# Coatomer subunit beta (COPB1), Felis catus [A0ABI7YNT6]

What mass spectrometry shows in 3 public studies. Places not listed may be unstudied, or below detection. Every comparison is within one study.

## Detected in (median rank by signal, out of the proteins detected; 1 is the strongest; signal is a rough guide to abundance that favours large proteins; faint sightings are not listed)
renal medulla: no. 280 of 2400 (1 study)
renal cortex: no. 370 of 2600 (1 study)
oocytes: no. 500 of 3200 (1 study)
blood serum: no. 790 of 1600 (1 study)